TRIO – Non-specific serine/threonine protein kinase, Gallus gallus

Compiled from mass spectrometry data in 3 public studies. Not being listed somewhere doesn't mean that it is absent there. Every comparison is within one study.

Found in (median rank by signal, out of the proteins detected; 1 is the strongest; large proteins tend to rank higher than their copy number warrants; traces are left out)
- brain | no. 1600 of 6300 (1 study)
- chondrogenic micromass culture | no. 3300 of 5900 (1 study)
- midbrain | no. 3900 of 5800 (1 study)